# LEU1 (3-isopropylmalate dehydratase), Candida albicans [A0A1D8PRP8]

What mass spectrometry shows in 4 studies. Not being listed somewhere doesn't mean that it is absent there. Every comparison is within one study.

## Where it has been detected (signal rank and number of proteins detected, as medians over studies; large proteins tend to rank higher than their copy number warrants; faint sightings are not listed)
• cultured cells | no. 580 of 3600 (3 studies, 430 to 1100)
• bone marrow-derived macrophages (Mus musculus with Candida albicans) | no. 2700 of 9300 (1 study)

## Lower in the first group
• Candida albicans SC5314 cells; Lee medium vs YNB minimal medium: 2.6x (n=4)